== Mus musculus DDB1- and CUL4-associated factor 17 (Dcaf17) ==

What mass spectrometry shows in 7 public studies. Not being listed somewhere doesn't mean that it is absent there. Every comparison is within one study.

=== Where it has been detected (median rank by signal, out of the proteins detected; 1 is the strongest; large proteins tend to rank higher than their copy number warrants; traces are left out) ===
round spermatids	rank 4300 of 7000 (1 study)
spermatogonia	rank 4800 of 7300 (1 study)
glomeruli	rank 5800 of 9700 (1 study)
posterior presomitic mesoderm	rank 5400 of 7800 (1 study)
anterior presomitic mesoderm	rank 5400 of 7800 (1 study)

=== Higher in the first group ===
TLR9 ligand added vs none, in wild-type B cells stimulated with anti-IgM and anti-CD40, in splenic CD23+ B cells from mice, purified and stimulated in vitro: 1.4x (n=4)
TLR9 ligand added vs none, in Rock1 knockout B cells stimulated with anti-IgM and anti-CD40, in splenic CD23+ B cells from mice, purified and stimulated in vitro: 1.3x (n=4)
Tmed6 knockdown vs control, in mouse MIN6 pancreatic beta-cells: 1.6x (n=4)

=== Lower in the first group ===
Myc knockout vs control, in splenic follicular B cells from mice, sorted and activated in culture with anti-IgM and IL-4 for 24 h: quantified only in Control (n=3)
Compound 27 Elovl1 inhibitor (5 days) vs vehicle, in cytoplasmic fraction of bone marrow cells from INR leukemic mice co-cultured with bone marrow endothelial cells: 2.1x (n=3)